Proteins in a high-salt nuclear extract of E14 mouse embryonic stem cells [1-191 of 2683]

Nuclei were isolated from E14 mouse embryonic stem cells by mild NP-40 lysis and then extracted for an hour in buffer containing 420 mM KCl. The extract was cleared by high-speed centrifugation and dialysed back to a physiological salt level. This classic method yields the soluble and salt-extractable nuclear proteins used for biochemical studies, but not the insoluble chromatin and nuclear matrix.

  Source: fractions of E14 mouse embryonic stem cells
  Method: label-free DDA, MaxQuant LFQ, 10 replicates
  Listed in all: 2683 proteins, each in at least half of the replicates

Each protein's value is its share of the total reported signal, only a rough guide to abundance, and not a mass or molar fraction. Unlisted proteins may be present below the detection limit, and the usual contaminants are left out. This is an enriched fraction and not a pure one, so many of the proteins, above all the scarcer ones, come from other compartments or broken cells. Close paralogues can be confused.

  Actg1 Actin, cytoplasmic 2 [P63260]  3.9%, usual location: cytoplasm and cytoskeleton
  Eef1a1 Elongation factor 1-alpha 1 [P10126]  3.1%, usual location: cytoplasm and nucleus
  Npm1 Nucleophosmin [Q61937]  2.5%, usual location: nucleus and nucleolus
  Top2a DNA topoisomerase 2-alpha [Q01320]  1.6%, usual location: cytoplasm and nucleus
  Ncl Nucleolin [P09405]  1.5%, usual location: nucleus and nucleolus
  Hnrnpa2b1 Heterogeneous nuclear ribonucleoproteins A2/B1 [O88569]  1.5%, usual location: nucleus and nucleoplasm
  Hnrnpa3 Heterogeneous nuclear ribonucleoprotein A3 [Q8BG05]  1.2%, usual location: nucleus
  Hspa8 Heat shock cognate 71 kDa protein [P63017]  1.1%, usual location: cytoplasm and melanosome
  Hnrnpa1 Heterogeneous nuclear ribonucleoprotein A1 [P49312]  1.1%, usual location: nucleus and cytoplasm
  Hnrnpk Heterogeneous nuclear ribonucleoprotein K [P61979]  0.93%, usual location: cytoplasm and nucleus
  Hnrnpu Heterogeneous nuclear ribonucleoprotein U [Q8VEK3]  0.89%, usual location: nucleus and chromosome
  Sptan1 Spectrin alpha chain, non-erythrocytic 1 [P16546]  0.77%, usual location: cytoplasm and cytoskeleton
  Gapdh Glyceraldehyde-3-phosphate dehydrogenase [P16858]  0.76%, usual location: cytoplasm and cytosol
  Sfpq Splicing factor, proline- and glutamine-rich [Q8VIJ6]  0.74%, usual location: nucleus and cytoplasm
  Mybbp1a Myb-binding protein 1A [Q7TPV4]  0.73%, usual location: nucleus and nucleolus
  Ddx5 Probable ATP-dependent RNA helicase DDX5 [Q61656]  0.73%, usual location: nucleus and nucleolus
  Flna Filamin-A [Q8BTM8]  0.71%, usual location: cytoplasm and cell cortex
  Hnrnpl Heterogeneous nuclear ribonucleoprotein L [Q8R081]  0.7%, usual location: nucleus and nucleoplasm
  Ppia Peptidyl-prolyl cis-trans isomerase A [P17742]  0.68%, usual location: cytoplasm and secreted
  Actn4 Alpha-actinin-4 [P57780]  0.68%, usual location: nucleus and cytoplasm
  Rcc2 Protein RCC2 [Q8BK67]  0.63%, usual location: nucleus and nucleolus
  Sptbn1 Spectrin beta chain, non-erythrocytic 1 [Q62261]  0.62%, usual location: cytoplasm and cytoskeleton
  Ddx21 Nucleolar RNA helicase 2 [Q9JIK5]  0.59%, usual location: nucleus and nucleolus
  Eef1g Elongation factor 1-gamma [Q9D8N0]  0.58%
  Flnb Filamin-B [Q80X90]  0.52%, usual location: cytoplasm and cell cortex
  Parp1 Poly [ADP-ribose] polymerase 1 [P11103]  0.46%, usual location: chromosome and nucleus
  Hsp90aa1 Heat shock protein HSP 90-alpha [P07901]  0.46%, usual location: nucleus and cytoplasm
  Ddx3x/D1Pas1 ATP-dependent RNA helicase DDX3X [Q62167]  0.45%, usual location: cell membrane and nucleus
  Aldoa Fructose-bisphosphate aldolase A [P05064]  0.44%, usual location: cytoplasm and myofibril
  Hnrnpab Heterogeneous nuclear ribonucleoprotein A/B [Q99020]  0.43%, usual location: nucleus and cytoplasm
  Ddx39b Spliceosome RNA helicase Ddx39b [Q9Z1N5]  0.43%, usual location: nucleus and cytoplasm
  Ptbp1 Polypyrimidine tract-binding protein 1 [P17225]  0.42%, usual location: nucleus
  Hmgb2 High mobility group protein B2 [P30681]  0.41%, usual location: nucleus and chromosome
  Hspd1 60 kDa heat shock protein, mitochondrial [P63038]  0.41%, usual location: mitochondrion
  Rif1 Telomere-associated protein RIF1 [Q6PR54]  0.41%, usual location: nucleus and chromosome
  Cltc Clathrin heavy chain 1 [Q68FD5]  0.4%, usual location: cytoplasmic vesicle membrane and membrane
  Eif5a Eukaryotic translation initiation factor 5A-1 [P63242]  0.4%, usual location: cytoplasm and nucleus
  Prpf8 Pre-mRNA-processing-splicing factor 8 [Q99PV0]  0.4%, usual location: nucleus
  Nono Non-POU domain-containing octamer-binding protein [Q99K48]  0.38%, usual location: nucleus and nucleolus
  Eef2 Elongation factor 2 [P58252]  0.37%, usual location: cytoplasm and nucleus
  Hnrnph1 Heterogeneous nuclear ribonucleoprotein H [O35737]  0.34%, usual location: nucleus and nucleoplasm
  Eif4a1 Eukaryotic initiation factor 4A-I [P60843]  0.33%, usual location: cytoplasm and perinuclear region
  Pkm Pyruvate kinase PKM [P52480]  0.33%, usual location: cytoplasm and nucleus
  Snrnp200 U5 small nuclear ribonucleoprotein 200 kDa helicase [Q6P4T2]  0.33%, usual location: nucleus
  Hnrnpd Heterogeneous nuclear ribonucleoprotein D0 [Q60668]  0.31%, usual location: nucleus and cytoplasm
  Trim28 Transcription intermediary factor 1-beta [Q62318]  0.31%, usual location: nucleus
  Fus RNA-binding protein FUS [P56959]  0.31%, usual location: nucleus
  Hmgb1 High mobility group protein B1 [P63158]  0.3%, usual location: nucleus and cytoplasm
  Rps27a Ubiquitin-ribosomal protein eS31 fusion protein [P62983]  0.3%, usual location: cytoplasm and nucleus
  Psip1 PC4 and SFRS1-interacting protein [Q99JF8]  0.29%, usual location: nucleus
  Prpf19 Pre-mRNA-processing factor 19 [Q99KP6]  0.29%, usual location: nucleus and nucleoplasm
  H4c1 Histone H4 [P62806]  0.28%, usual location: nucleus and chromosome
  Sf3b1 Splicing factor 3B subunit 1 [Q99NB9]  0.28%, usual location: nucleus
  Matr3 Matrin-3 [Q8K310]  0.28%, usual location: nucleus
  Msh6 DNA mismatch repair protein Msh6 [P54276]  0.28%, usual location: nucleus and chromosome
  Eif2s3x Eukaryotic translation initiation factor 2 subunit 3, X-linked [Q9Z0N1]  0.28%, usual location: cytoplasm and cytosol
  Ran GTP-binding nuclear protein Ran [P62827]  0.27%, usual location: nucleus and cytoplasm
  Tuba1b Tubulin alpha-1B chain [P05213]  0.27%, usual location: cytoplasm and cytoskeleton
  Hsp90ab1 Heat shock protein HSP 90-beta [P11499]  0.27%, usual location: cytoplasm and melanosome
  Igf2bp1 Insulin-like growth factor 2 mRNA-binding protein 1 [O88477]  0.25%, usual location: nucleus and cytoplasm
  Hnrnpc Heterogeneous nuclear ribonucleoproteins C1/C2 [Q9Z204]  0.25%, usual location: nucleus
  Eef1b Elongation factor 1-beta [O70251]  0.25%
  Eno1 Alpha-enolase [P17182]  0.25%, usual location: cytoplasm and cell membrane
  Dhx9 ATP-dependent RNA helicase A [O70133]  0.24%, usual location: nucleus and nucleoplasm
  Rbbp4 Histone-binding protein RBBP4 [Q60972]  0.24%, usual location: nucleus and chromosome
  Chd4 Chromodomain-helicase-DNA-binding protein 4 [Q6PDQ2]  0.23%, usual location: nucleus and cytoplasm
  Nsun2 RNA cytosine C(5)-methyltransferase NSUN2 [Q1HFZ0]  0.23%, usual location: nucleus and nucleolus
  Eef1d Elongation factor 1-delta [P57776]  0.23%, usual location: nucleus
  Eftud2 116 kDa U5 small nuclear ribonucleoprotein component [O08810]  0.23%, usual location: nucleus
  Kpnb1 Importin subunit beta-1 [P70168]  0.22%, usual location: cytoplasm and nucleus
  Ywhae 14-3-3 protein epsilon [P62259]  0.22%, usual location: nucleus and cytoplasm
  Sf3b3 Splicing factor 3B subunit 3 [Q921M3]  0.22%, usual location: nucleus
  Ppp1ca Serine/threonine-protein phosphatase PP1-alpha catalytic subunit [P62137]  0.22%, usual location: cytoplasm and nucleus
  Sall4 Sal-like protein 4 [Q8BX22]  0.22%, usual location: cytoplasm and nucleus
  Pa2g4 Proliferation-associated protein 2G4 [P50580]  0.22%, usual location: cytoplasm and nucleus
  Hnrnpa0 Heterogeneous nuclear ribonucleoprotein A0 [Q9CX86]  0.22%, usual location: nucleus
  Smarcc1 SWI/SNF complex subunit SMARCC1 [P97496]  0.22%, usual location: nucleus and cytoplasm
  Khsrp Far upstream element-binding protein 2 [Q3U0V1]  0.21%, usual location: nucleus and cytoplasm
  Cct4 T-complex protein 1 subunit delta [P80315]  0.21%, usual location: cytoplasm and melanosome
  Syncrip Heterogeneous nuclear ribonucleoprotein Q [Q7TMK9]  0.21%, usual location: nucleus and nucleoplasm
  Dnmt1 DNA (cytosine-5)-methyltransferase 1 [P13864]  0.21%, usual location: nucleus and cytoplasm
  U2af2 Splicing factor U2AF 65 kDa subunit [P26369]  0.21%, usual location: nucleus
  Kpna2 Importin subunit alpha-1 [P52293]  0.2%, usual location: cytoplasm and nucleus
  Cfl1 Cofilin-1 [P18760]  0.2%, usual location: nucleus and cytoplasm
  Srsf1 Serine/arginine-rich splicing factor 1 [Q6PDM2]  0.2%, usual location: cytoplasm and nucleus
  Cct3 T-complex protein 1 subunit gamma [P80318]  0.2%, usual location: cytoplasm
  H1-2 Histone H1.2 [P15864]  0.2%, usual location: nucleus and chromosome
  Mki67 Proliferation marker protein Ki-67 [E9PVX6]  0.19%, usual location: chromosome and nucleus
  Tpm1 Tropomyosin alpha-1 chain [P58771]  0.19%, usual location: cytoplasm and cytoskeleton
  Hspa9 Stress-70 protein, mitochondrial [P38647]  0.19%, usual location: mitochondrion and nucleus
  Cct2 T-complex protein 1 subunit beta [P80314]  0.19%, usual location: cytoplasm
  Msh2 DNA mismatch repair protein Msh2 [P43247]  0.19%, usual location: nucleus and chromosome
  Acly ATP-citrate synthase [Q91V92]  0.19%, usual location: cytoplasm and cytosol
  Cct8 T-complex protein 1 subunit theta [P42932]  0.19%, usual location: cytoplasm and cytoskeleton
  Srrm2 Serine/arginine repetitive matrix protein 2 [Q8BTI8]  0.19%, usual location: nucleus
  Rack1 Small ribosomal subunit protein RACK1 [P68040]  0.19%, usual location: cell membrane and cytoplasm
  Pcbp2 Poly(rC)-binding protein 2 [Q61990]  0.19%, usual location: nucleus and cytoplasm
  H2bc4/H2bc18/H2bc9/… Histone H2B type 1-C/E/G [Q6ZWY9]  0.19%, usual location: nucleus and chromosome
  Eif2s2 Eukaryotic translation initiation factor 2 subunit 2 [Q99L45]  0.19%, usual location: cytoplasm and cytosol
  Tubb4b Tubulin beta-4B chain [P68372]  0.19%, usual location: cytoplasm and cytoskeleton
  Glud1 Glutamate dehydrogenase 1, mitochondrial [P26443]  0.19%, usual location: mitochondrion and endoplasmic reticulum
  Tcp1 T-complex protein 1 subunit alpha [P11983]  0.19%, usual location: cytoplasm and cytosol
  Vcp Transitional endoplasmic reticulum ATPase [Q01853]  0.18%, usual location: cytoplasm and cytosol
  Numa1 Nuclear mitotic apparatus protein 1 [E9Q7G0]  0.18%, usual location: nucleus and nucleoplasm
  Hmga1 High mobility group protein HMG-I/HMG-Y [P17095]  0.18%, usual location: nucleus and chromosome
  Cct6a T-complex protein 1 subunit zeta [P80317]  0.18%, usual location: cytoplasm
  Eif2s1 Eukaryotic translation initiation factor 2 subunit 1 [Q6ZWX6]  0.18%, usual location: cytoplasm and stress granule
  Sf3a1 Splicing factor 3A subunit 1 [Q8K4Z5]  0.18%, usual location: nucleus
  Ilf3 Interleukin enhancer-binding factor 3 [Q9Z1X4]  0.18%, usual location: nucleus and nucleolus
  Top1 DNA topoisomerase 1 [Q04750]  0.18%, usual location: nucleus and nucleolus
  Anln Anillin [Q8K298]  0.17%, usual location: nucleus and cytoplasm
  Tardbp TAR DNA-binding protein 43 [Q921F2]  0.17%, usual location: nucleus and cytoplasm
  Supt16h FACT complex subunit SPT16 [Q920B9]  0.17%, usual location: nucleus and chromosome
  Snrnp70 U1 small nuclear ribonucleoprotein 70 kDa [Q62376]  0.17%, usual location: nucleus and nucleoplasm
  Elavl1 ELAV-like protein 1 [P70372]  0.17%, usual location: cytoplasm and nucleus
  Trip12 E3 ubiquitin-protein ligase TRIP12 [G5E870]  0.17%, usual location: nucleus and nucleoplasm
  Tpr Nucleoprotein TPR [F6ZDS4]  0.17%, usual location: nucleus and nuclear pore complex
  Snrpd2 Small nuclear ribonucleoprotein Sm D2 [P62317]  0.16%, usual location: cytoplasm and cytosol
  Mdh2 Malate dehydrogenase, mitochondrial [P08249]  0.16%, usual location: mitochondrion
  Eif4a3 Eukaryotic initiation factor 4A-III [Q91VC3]  0.16%, usual location: nucleus and cytoplasm
  Hnrnpm Heterogeneous nuclear ribonucleoprotein M [Q9D0E1]  0.16%, usual location: nucleus
  Atp5f1b ATP synthase F(1) complex catalytic subunit beta, mitochondrial [P56480]  0.16%, usual location: mitochondrion
  Dync1h1 Cytoplasmic dynein 1 heavy chain 1 [Q9JHU4]  0.16%, usual location: cytoplasm and cytoskeleton
  Fubp1 Far upstream element-binding protein 1 [Q91WJ8]  0.16%, usual location: nucleus
  Erh Enhancer of rudimentary homolog [P84089]  0.16%, usual location: nucleus
  Snrpd1 Small nuclear ribonucleoprotein Sm D1 [P62315]  0.16%, usual location: cytoplasm and cytosol
  Nolc1 Nucleolar and coiled-body phosphoprotein 1 [E9Q5C9]  0.16%, usual location: nucleus and nucleolus
  Rbpj Recombining binding protein suppressor of hairless [P31266]  0.15%, usual location: nucleus and cytoplasm
  Srsf2 Serine/arginine-rich splicing factor 2 [Q62093]  0.15%, usual location: nucleus and nucleoplasm
  Hnrnpf Heterogeneous nuclear ribonucleoprotein F [Q9Z2X1]  0.15%, usual location: nucleus and nucleoplasm
  Hspa5 Endoplasmic reticulum chaperone BiP [P20029]  0.15%, usual location: endoplasmic reticulum and melanosome
  Hist2h2aa1/H2ac20 Histone H2A type 2-A [Q6GSS7]  0.15%, usual location: nucleus and chromosome
  Snd1 Staphylococcal nuclease domain-containing protein 1 [Q78PY7]  0.15%, usual location: cytoplasm and nucleus
  Cct5 T-complex protein 1 subunit epsilon [P80316]  0.15%, usual location: cytoplasm and cytoskeleton
  Smarca5 SWI/SNF-related matrix-associated actin-dependent regulator of chromatin subfamily A member 5 [Q91ZW3]  0.15%, usual location: nucleus and chromosome
  Snrpd3 Small nuclear ribonucleoprotein Sm D3 [P62320]  0.15%, usual location: cytoplasm and cytosol
  Ranbp2 E3 SUMO-protein ligase RanBP2 [Q9ERU9]  0.15%, usual location: nucleus and nuclear pore complex
  Ruvbl1 RuvB-like 1 [P60122]  0.14%, usual location: nucleus and nucleoplasm
  Rbmxl1 RNA binding motif protein, X-linked-like-1 [Q91VM5]  0.14%, usual location: nucleus
  Hspa4 Heat shock 70 kDa protein 4 [Q61316]  0.14%, usual location: cytoplasm
  Srsf3 Serine/arginine-rich splicing factor 3 [P84104]  0.14%, usual location: nucleus and cytoplasm
  Dek Protein DEK [Q7TNV0]  0.14%, usual location: nucleus
  Hdac1 Histone deacetylase 1 [O09106]  0.14%, usual location: nucleus
  Ruvbl2 RuvB-like 2 [Q9WTM5]  0.14%, usual location: nucleus and nucleoplasm
  Ilf2 Interleukin enhancer-binding factor 2 [Q9CXY6]  0.14%, usual location: nucleus and nucleolus
  Cct7 T-complex protein 1 subunit eta [P80313]  0.14%, usual location: cytoplasm
  Apex1 DNA repair nuclease/redox regulator APEX1 [P28352]  0.14%, usual location: nucleus and nucleolus
  Prdx1 Peroxiredoxin-1 [P35700]  0.14%, usual location: cytoplasm
  Coro1c Coronin-1C [Q9WUM4]  0.13%, usual location: cell membrane and cell projection
  Puf60 Poly(U)-binding-splicing factor PUF60 [Q3UEB3]  0.13%, usual location: nucleus
  Ubtf Nucleolar transcription factor 1 [P25976]  0.13%, usual location: nucleus and nucleolus
  Pabpc1 Polyadenylate-binding protein 1 [P29341]  0.13%, usual location: cytoplasm and stress granule
  Tpt1 Translationally-controlled tumor protein [P63028]  0.13%, usual location: cytoplasm
  Alyref THO complex subunit 4 [O08583]  0.13%, usual location: nucleus and cytoplasm
  Api5 Apoptosis inhibitor 5 [O35841]  0.13%, usual location: nucleus and cytoplasm
  Rbm25 RNA-binding protein 25 [B2RY56]  0.13%, usual location: nucleus and cytoplasm
  G3bp1 Ras GTPase-activating protein-binding protein 1 [P97855]  0.13%, usual location: cytoplasm and cytosol
  Rcc1 Regulator of chromosome condensation [Q8VE37]  0.13%, usual location: nucleus and chromosome
  Gldc Glycine dehydrogenase (decarboxylating), mitochondrial [Q91W43]  0.13%, usual location: mitochondrion
  Smc2 Structural maintenance of chromosomes protein 2 [Q8CG48]  0.13%, usual location: nucleus and cytoplasm
  Ssrp1 FACT complex subunit SSRP1 [Q08943]  0.12%, usual location: nucleus and chromosome
  Rps3 Small ribosomal subunit protein uS3 [P62908]  0.12%, usual location: cytoplasm and nucleus
  Atp5f1a ATP synthase F(1) complex subunit alpha, mitochondrial [Q03265]  0.12%, usual location: mitochondrion and cell membrane
  Sarnp SAP domain-containing ribonucleoprotein [Q9D1J3]  0.12%, usual location: nucleus
  Bub3 Mitotic checkpoint protein BUB3 [Q9WVA3]  0.12%, usual location: nucleus and chromosome
  Smarca4 SWI/SNF-related matrix-associated actin-dependent regulator of chromatin subfamily A member 4 [Q3TKT4]  0.12%, usual location: nucleus
  Set Protein SET [Q9EQU5]  0.12%, usual location: cytoplasm and cytosol
  Srsf7 Serine/arginine-rich splicing factor 7 [Q8BL97]  0.12%, usual location: nucleus and cytoplasm
  Tcof1 Treacle protein [O08784]  0.12%, usual location: nucleus and nucleolus
  Pdia3 Protein disulfide-isomerase A3 [P27773]  0.12%, usual location: endoplasmic reticulum and melanosome
  Hcfc1 Host cell factor 1 [Q61191]  0.12%, usual location: nucleus and cytoplasm
  Bclaf1 Bcl-2-associated transcription factor 1 [Q8K019]  0.12%, usual location: cytoplasm and nucleus
  Rpl27 Large ribosomal subunit protein eL27 [P61358]  0.12%, usual location: cytoplasm and cytosol
  Hspe1 10 kDa heat shock protein, mitochondrial [Q64433]  0.12%, usual location: mitochondrion
  Srrt Serrate RNA effector molecule homolog [Q99MR6]  0.12%, usual location: nucleus and nucleoplasm
  H1-1 Histone H1.1 [P43275]  0.12%, usual location: nucleus and chromosome
  Sin3a Paired amphipathic helix protein Sin3a [Q60520]  0.11%, usual location: nucleus and nucleolus
  Snrpa U1 small nuclear ribonucleoprotein A [Q62189]  0.11%, usual location: nucleus
  Safb Scaffold attachment factor B1 [D3YXK2]  0.11%, usual location: nucleus
  Thrap3 Thyroid hormone receptor-associated protein 3 [Q569Z6]  0.11%, usual location: nucleus and nucleoplasm
  U2af1 Splicing factor U2AF 35 kDa subunit [Q9D883]  0.11%, usual location: nucleus
  Cdc5l Cell division cycle 5-like protein [Q6A068]  0.11%, usual location: nucleus and cytoplasm
  Shmt2 Serine hydroxymethyltransferase, mitochondrial [Q9CZN7]  0.11%, usual location: mitochondrion and cytoplasm
  Smu1 WD40 repeat-containing protein SMU1 [Q3UKJ7]  0.11%, usual location: cytoplasm and nucleus
  Pcbp1 Poly(rC)-binding protein 1 [P60335]  0.11%, usual location: nucleus and cytoplasm
  Septin7 Septin-7 [O55131]  0.11%, usual location: cytoplasm and chromosome
  Ppib Peptidyl-prolyl cis-trans isomerase B [P24369]  0.11%, usual location: endoplasmic reticulum and melanosome
  Nop56 Nucleolar protein 56 [Q9D6Z1]  0.11%, usual location: nucleus and nucleolus
  Hells Lymphocyte-specific helicase [Q60848]  0.11%, usual location: nucleus
  Ckap5 Cytoskeleton-associated protein 5 [A2AGT5]  0.11%, usual location: cytoplasm and cytoskeleton
  Usp48 Ubiquitin carboxyl-terminal hydrolase 48 [Q3V0C5]  0.11%, usual location: cytoplasm and nucleus

Cytoplasmic actin and elongation factor 1-alpha top the list, but nuclear RNA-binding proteins are otherwise prominent. These include many hnRNPs, SFPQ and NONO, DDX5, and splicing factors such as PRPF8 and SNRNP200, alongside the nucleolar proteins nucleophosmin, nucleolin, DDX21 and MYBBP1A. Chromatin-associated proteins such as topoisomerase II-alpha, PARP1, HMGB1/2 and RIF1 are also abundant. Cytoskeletal proteins (spectrins, filamins, alpha-actinin-4) and cytosolic proteins such as HSC70, GAPDH and cyclophilin A are also prominent. The extract is therefore not purely nuclear, which is typical of crude nuclear preparations where perinuclear material co-sediments with nuclei.